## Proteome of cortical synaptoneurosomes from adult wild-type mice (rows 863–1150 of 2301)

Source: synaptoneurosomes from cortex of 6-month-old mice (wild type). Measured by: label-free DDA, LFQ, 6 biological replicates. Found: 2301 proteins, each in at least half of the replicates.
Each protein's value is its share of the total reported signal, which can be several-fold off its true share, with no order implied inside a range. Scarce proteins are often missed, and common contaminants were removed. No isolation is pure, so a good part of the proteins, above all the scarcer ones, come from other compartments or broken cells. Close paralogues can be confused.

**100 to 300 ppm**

| symbol | description |
| --- | --- |
| Abhd12 | Lysophosphatidylserine lipase ABHD12 |
| Abi2 | Abl interactor 2 |
| Adcy9 | Adenylate cyclase type 9 |
| Aqp4 | Aquaporin-4 |
| Arpc5 | Actin-related protein 2/3 complex subunit 5 |
| Atad3a | ATPase family AAA domain-containing protein 3A |
| Brk1 | Protein BRICK1 |
| Chmp4b | Charged multivesicular body protein 4b |
| Cit | Citron Rho-interacting kinase |
| Cndp2 | Cytosolic non-specific dipeptidase |
| Cntfr | Ciliary neurotrophic factor receptor subunit alpha |
| Coq9 | Ubiquinone biosynthesis protein COQ9, mitochondrial |
| Csnk2b | Casein kinase II subunit beta |
| Cspg5 | Chondroitin sulfate proteoglycan 5 |
| Ctnnd1 | Catenin delta-1 |
| Dctn4 | Dynactin subunit 4 |
| Dlgap1 | Disks large-associated protein 1 |
| Dnajc11 | DnaJ homolog subfamily C member 11 |
| Dst | Dystonin |
| Eef1g | Elongation factor 1-gamma |
| Epha4 | Ephrin type-A receptor 4 |
| Ethe1 | Persulfide dioxygenase ETHE1, mitochondrial |
| Fahd1 | Oxaloacetate tautomerase FAHD1, mitochondrial |
| Fkbp2 | Peptidyl-prolyl cis-trans isomerase FKBP2 |
| Gabbr1 | Gamma-aminobutyric acid type B receptor subunit 1 |
| Gabbr2 | Gamma-aminobutyric acid type B receptor subunit 2 |
| Gad2 | Glutamate decarboxylase 2 |
| Get3 | ATPase GET3 |
| Gltp | Glycolipid transfer protein |
| Gmfb | Glia maturation factor beta |
| Gnal | Guanine nucleotide-binding protein G(olf) subunit alpha |
| Gng3 | Guanine nucleotide-binding protein G(I)/G(S)/G(O) subunit gamma-3 |
| Grin1 | Glutamate receptor ionotropic, NMDA 1 |
| Hnrnpk | Heterogeneous nuclear ribonucleoprotein K |
| Hsbp1 | Heat shock factor-binding protein 1 |
| Hspa1a/Hspa1b | Heat shock 70 kDa protein 1A |
| Hspa2 | Heat shock-related 70 kDa protein 2 |
| Ipo5 | Importin-5 |
| Itsn1 | Intersectin-1 |
| Lingo1 | Leucine-rich repeat and immunoglobulin-like domain-containing nogo receptor-interacting protein 1 |
| Mcu | Calcium uniporter protein, mitochondrial |
| Mgll | Monoglyceride lipase |
| Mras | Ras-related protein M-Ras |
| Mtch1 | Mitochondrial carrier homolog 1 |
| Nap1l4 | Nucleosome assembly protein 1-like 4 |
| Ndrg3 | Protein NDRG3 |
| Ndufaf2 | NADH dehydrogenase [ubiquinone] 1 alpha subcomplex assembly factor 2 |
| Ociad2 | OCIA domain-containing protein 2 |
| Pabpc1 | Polyadenylate-binding protein 1 |
| Pakap | PALM2-AKAP2 fusion protein |
| Pals2 | Protein PALS2 |
| Pck2 | Phosphoenolpyruvate carboxykinase [GTP], mitochondrial |
| Pdcd6ip | Programmed cell death 6-interacting protein |
| Pdia4 | Protein disulfide-isomerase A4 |
| Pdk3 | [Pyruvate dehydrogenase (acetyl-transferring)] kinase isozyme 3, mitochondrial |
| Phyhip | Phytanoyl-CoA hydroxylase-interacting protein |
| Phyhipl | Phytanoyl-CoA hydroxylase-interacting protein-like |
| Pin1 | Peptidyl-prolyl cis-trans isomerase NIMA-interacting 1 |
| Pkp4 | Plakophilin-4 |
| Plpbp | Pyridoxal phosphate homeostasis protein |
| Por | NADPH--cytochrome P450 reductase |
| Ppa1 | Inorganic pyrophosphatase |
| Ppp3cb | Serine/threonine-protein phosphatase 2B catalytic subunit beta isoform |
| Prkce | Protein kinase C epsilon type |
| Prrt3 | Proline-rich transmembrane protein 3 |
| Ptges2 | Prostaglandin E synthase 2 |
| Ptges3 | Prostaglandin E synthase 3 |
| Rab5b | Ras-related protein Rab-5B |
| Rab5c | Ras-related protein Rab-5C |
| Ran/Rasl2-9 | GTP-binding nuclear protein Ran |
| Rasal1 | RasGAP-activating-like protein 1 |
| Rpl7a | Large ribosomal subunit protein eL8 |
| Scn2b | Sodium channel regulatory subunit beta-2 |
| Scp2 | Sterol carrier protein 2 |
| Slc2a1 | Solute carrier family 2, facilitated glucose transporter member 1 |
| Slc38a3 | Sodium-coupled neutral amino acid transporter 3 |
| Snph | Syntaphilin |
| Spr | Sepiapterin reductase |
| St13 | Hsc70-interacting protein |
| Stoml2 | Stomatin-like protein 2, mitochondrial |
| Stxbp5 | Syntaxin-binding protein 5 |
| Stxbp5l | Syntaxin-binding protein 5-like |
| Timm50 | Mitochondrial import inner membrane translocase subunit TIM50 |
| Tomm22 | Mitochondrial import receptor subunit TOM22 homolog |
| Tpt1 | Translationally-controlled tumor protein |
| Trim2 | Tripartite motif-containing protein 2 |
| Twf2 | Twinfilin-2 |
| Txn2 | Thioredoxin, mitochondrial |
| Txnrd2 | Thioredoxin reductase 2, mitochondrial |
| Ube2l3 | Ubiquitin-conjugating enzyme E2 L3 |
| Vps26b | Vacuolar protein sorting-associated protein 26B |
| Vps29 | Vacuolar protein sorting-associated protein 29 |
| Wdr37 | WD repeat-containing protein 37 |
| Yars1 | Tyrosine--tRNA ligase, cytoplasmic |
| Ykt6 | Synaptobrevin homolog YKT6 |

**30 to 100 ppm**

| gene | name |
| --- | --- |
| Abcb7 | Iron-sulfur clusters transporter ABCB7, mitochondrial |
| Abr | Active breakpoint cluster region-related protein |
| Acaa1a | 3-ketoacyl-CoA thiolase A, peroxisomal |
| Acadm | Medium-chain specific acyl-CoA dehydrogenase, mitochondrial |
| Acsl1 | Long-chain-fatty-acid--CoA ligase 1 |
| Adam11 | Disintegrin and metalloproteinase domain-containing protein 11 |
| Adcy5 | Adenylate cyclase type 5 |
| Adgrb1 | Adhesion G protein-coupled receptor B1 |
| Adh5 | Alcohol dehydrogenase class-3 |
| Afdn | Afadin |
| Ajm1 | Apical junction component 1 homolog |
| Aldh18a1 | Delta-1-pyrroline-5-carboxylate synthase |
| Aldh4a1 | Delta-1-pyrroline-5-carboxylate dehydrogenase, mitochondrial |
| Aldh9a1 | 4-trimethylaminobutyraldehyde dehydrogenase |
| Alg2 | Alpha-1,3/1,6-mannosyltransferase ALG2 |
| Ank1 | Ankyrin-1 |
| Anxa7 | Annexin A7 |
| Ap2s1 | AP-2 complex subunit sigma |
| Ap3m2 | AP-3 complex subunit mu-2 |
| Apoe | Apolipoprotein E |
| Apool | MICOS complex subunit Mic27 |
| Arhgef2 | Rho guanine nucleotide exchange factor 2 |
| Arhgef7 | Rho guanine nucleotide exchange factor 7 |
| Arl6ip5 | PRA1 family protein 3 |
| Arl8a | ADP-ribosylation factor-like protein 8A |
| Armc10 | Armadillo repeat-containing protein 10 |
| Asah1 | Acid ceramidase |
| Asap1 | Arf-GAP with SH3 domain, ANK repeat and PH domain-containing protein 1 |
| Atcay | Caytaxin |
| Atp6ap2 | Renin receptor |
| Bcan | Brevican core protein |
| Bcap31 | B-cell receptor-associated protein 31 |
| Bcat1 | Branched-chain-amino-acid aminotransferase, cytosolic |
| Bcr | Breakpoint cluster region protein |
| Begain | Brain-enriched guanylate kinase-associated protein |
| Btbd17 | BTB/POZ domain-containing protein 17 |
| Calu | Calumenin |
| Camk1d | Calcium/calmodulin-dependent protein kinase type 1D |
| Ccdc177 | Coiled-coil domain-containing protein 177 |
| Cd99l2 | CD99 antigen-like protein 2 |
| Chl1 | Neural cell adhesion molecule L1-like protein |
| Clic4 | Chloride intracellular channel protein 4 |
| Clpp | ATP-dependent Clp protease proteolytic subunit, mitochondrial |
| Cmpk1 | UMP-CMP kinase |
| Cpne6 | Copine-6 |
| Crym | Ketimine reductase mu-crystallin |
| Cryz | Quinone oxidoreductase |
| Csnk2a2 | Casein kinase II subunit alpha' |
| Cyb5a | Cytochrome b5 |
| Cyb5r1 | NADH-cytochrome b5 reductase 1 |
| Ddx1 | ATP-dependent RNA helicase DDX1 |
| Ddx3x/D1Pas1 | ATP-dependent RNA helicase DDX3X |
| Dgkb | Diacylglycerol kinase beta |
| Dhrs1 | Dehydrogenase/reductase SDR family member 1 |
| Diras2 | GTP-binding protein Di-Ras2 |
| Dnaja3 | DnaJ homolog subfamily A member 3, mitochondrial |
| Dusp3 | Dual specificity protein phosphatase 3 |
| Dync1i2 | Cytoplasmic dynein 1 intermediate chain 2 |
| Dync1li2 | Cytoplasmic dynein 1 light intermediate chain 2 |
| Ehd1 | EH domain-containing protein 1 |
| Eif4h | Eukaryotic translation initiation factor 4H |
| Elfn2 | Protein phosphatase 1 regulatory subunit 29 |
| Emd | Emerin |
| Ensa | Alpha-endosulfine |
| Farp1 | FERM, ARHGEF and pleckstrin domain-containing protein 1 |
| Fkbp8 | Peptidyl-prolyl cis-trans isomerase FKBP8 |
| Gabarapl2 | Gamma-aminobutyric acid receptor-associated protein-like 2 |
| Gad1 | Glutamate decarboxylase 1 |
| Gas7 | Growth arrest-specific protein 7 |
| Glrx5 | Glutaredoxin-related protein 5, mitochondrial |
| Gnb5 | Guanine nucleotide-binding protein subunit beta-5 |
| Gpc1 | Glypican-1 |
| Gpr37l1 | G-protein coupled receptor 37-like 1 |
| Grhpr | Glyoxylate reductase/hydroxypyruvate reductase |
| Gsk3b | Glycogen synthase kinase-3 beta |
| Gsr | Glutathione reductase, mitochondrial |
| Gstm5 | Glutathione S-transferase Mu 5 |
| Gstz1 | Maleylacetoacetate isomerase |
| H2ac12/H2aj/H2ac20/… | Histone H2A type 1-H |
| Hcn1 | Potassium/sodium hyperpolarization-activated cyclic nucleotide-gated channel 1 |
| Hip1r | Huntingtin-interacting protein 1-related protein |
| Hmgb1 | High mobility group protein B1 |
| Hsd17b4 | Peroxisomal multifunctional enzyme type 2 |
| Hsdl2 | Hydroxysteroid dehydrogenase-like protein 2 |
| Impa1 | Inositol monophosphatase 1 |
| Isca2 | Iron-sulfur cluster assembly 2 homolog, mitochondrial |
| Itpka | Inositol-trisphosphate 3-kinase A |
| Kalrn | Kalirin |
| Kiaa1549 | UPF0606 protein KIAA1549 |
| Klc1 | Kinesin light chain 1 |
| Lactb | Serine beta-lactamase-like protein LACTB, mitochondrial |
| Lancl1 | Glutathione S-transferase LANCL1 |
| Lnpk | Endoplasmic reticulum junction formation protein lunapark |
| Lrrc59 | Leucine-rich repeat-containing protein 59 |
| Lxn | Latexin |
| Mccc2 | Methylcrotonoyl-CoA carboxylase beta chain, mitochondrial |
| Micos13 | MICOS complex subunit MIC13 |
| Mink1 | Misshapen-like kinase 1 |
| Mpp3 | MAGUK p55 subfamily member 3 |
| Mrrf | Ribosome-recycling factor, mitochondrial |
| Mtch2 | Mitochondrial carrier homolog 2 |
| Mthfd1 | C-1-tetrahydrofolate synthase, cytoplasmic |
| Myo1d | Unconventional myosin-Id |
| Myo6 | Unconventional myosin-VI |
| Nars1 | Asparagine--tRNA ligase, cytoplasmic |
| Nceh1 | Neutral cholesterol ester hydrolase 1 |
| Ncs1 | Neuronal calcium sensor 1 |
| Ndrg4 | Protein NDRG4 |
| Ngef | Ephexin-1 |
| Nlgn2 | Neuroligin-2 |
| Nptx1 | Neuronal pentraxin-1 |
| Ntrk2 | BDNF/NT-3 growth factors receptor |
| Nucb1 | Nucleobindin-1 |
| Ola1 | Obg-like ATPase 1 |
| Osbpl8 | Oxysterol-binding protein-related protein 8 |
| Pcp4 | Calmodulin regulator protein PCP4 |
| Pde10a | cAMP and cAMP-inhibited cGMP 3',5'-cyclic phosphodiesterase 10A |
| Pdk1 | [Pyruvate dehydrogenase (acetyl-transferring)] kinase isozyme 1, mitochondrial |
| Pdp1 | [Pyruvate dehydrogenase [acetyl-transferring]]-phosphatase 1, mitochondrial |
| Pdxp | Chronophin |
| Pgm2l1 | Glucose 1,6-bisphosphate synthase |
| Pitrm1 | Presequence protease, mitochondrial |
| Plpp3 | Phospholipid phosphatase 3 |
| Pmpca | Mitochondrial-processing peptidase subunit alpha |
| Ppfia2 | Liprin-alpha-2 |
| Ppm1h | Protein phosphatase 1H |
| Ppp2r5c | Serine/threonine-protein phosphatase 2A 56 kDa regulatory subunit gamma isoform |
| Ppp5c | Serine/threonine-protein phosphatase 5 |
| Prkacb | cAMP-dependent protein kinase catalytic subunit beta |
| Prkar1a | cAMP-dependent protein kinase type I-alpha regulatory subunit |
| Prnp | Major prion protein |
| Prodh | Proline dehydrogenase 1, mitochondrial |
| Prxl2b | Prostamide/prostaglandin F synthase |
| Psap | Prosaposin |
| Psma6 | Proteasome subunit alpha type-6 |
| Psmb1 | Proteasome subunit beta type-1 |
| Psmc2 | 26S proteasome regulatory subunit 7 |
| Psmc3 | 26S proteasome regulatory subunit 6A |
| Pycr2 | Pyrroline-5-carboxylate reductase 2 |
| Rab18 | Ras-related protein Rab-18 |
| Rab3b | Ras-related protein Rab-3B |
| Rab8b | Ras-related protein Rab-8B |
| Rad23b | UV excision repair protein RAD23 homolog B |
| Ranbp1 | Ran-specific GTPase-activating protein |
| Rdx | Radixin |
| Rimbp2 | RIMS-binding protein 2 |
| Rmdn3 | Regulator of microtubule dynamics protein 3 |
| Rpl10a | Large ribosomal subunit protein uL1 |
| Rpl17 | Large ribosomal subunit protein uL22 |
| Rpl3 | Large ribosomal subunit protein uL3 |
| Rpl5 | Large ribosomal subunit protein uL18 |
| Rpn2 | Dolichyl-diphosphooligosaccharide--protein glycosyltransferase subunit 2 |
| Rps19 | Small ribosomal subunit protein eS19 |
| Rps2 | Small ribosomal subunit protein uS5 |
| Rps3 | Small ribosomal subunit protein uS3 |
| Rps4x | Small ribosomal subunit protein eS4 |
| Rpsa | Small ribosomal subunit protein uS2 |
| Sacs | Sacsin |
| Scai | Protein SCAI |
| Sccpdh | Saccharopine dehydrogenase-like oxidoreductase |
| Scg2 | Secretogranin-2 |
| Scn1b | Sodium channel regulatory subunit beta-1 |
| Slc12a2 | Solute carrier family 12 member 2 |
| Slc17a6 | Vesicular glutamate transporter 2 |
| Slc25a1 | Tricarboxylate transport protein, mitochondrial |
| Slc25a18 | Mitochondrial glutamate carrier 2 |
| Snx3 | Sorting nexin-3 |
| Srgap3 | SLIT-ROBO Rho GTPase-activating protein 3 |
| Stam | Signal transducing adapter molecule 1 |
| Strap | Serine-threonine kinase receptor-associated protein |
| Strn3 | Striatin-3 |
| Syn3 | Synapsin-3 |
| Syne1 | Nesprin-1 |
| Synpr | Synaptoporin |
| Tbc1d24 | TBC1 domain family member 24 |
| Timm13 | Mitochondrial import inner membrane translocase subunit Tim13 |
| Timm29 | Mitochondrial import inner membrane translocase subunit Tim29 |
| Tmed10 | Transmembrane emp24 domain-containing protein 10 |
| Tmx2 | Thioredoxin-related transmembrane protein 2 |
| Tmx3 | Protein disulfide-isomerase TMX3 |
| Tmx4 | Thioredoxin-related transmembrane protein 4 |
| Tollip | Toll-interacting protein |
| Tomm40 | Mitochondrial import receptor subunit TOM40 homolog |
| Tpd52 | Tumor protein D52 |
| Tpp2 | Tripeptidyl-peptidase 2 |
| Tprg1l | Tumor protein p63-regulated gene 1-like protein |
| Tsfm | Elongation factor Ts, mitochondrial |
| Ube2v2 | Ubiquitin-conjugating enzyme E2 variant 2 |
| Ubxn6 | UBX domain-containing protein 6 |
| Vat1 | Synaptic vesicle membrane protein VAT-1 homolog |
| Vat1l | Synaptic vesicle membrane protein VAT-1 homolog-like |
| Vgf | Neurosecretory protein VGF |
| Wdr47 | WD repeat-containing protein 47 |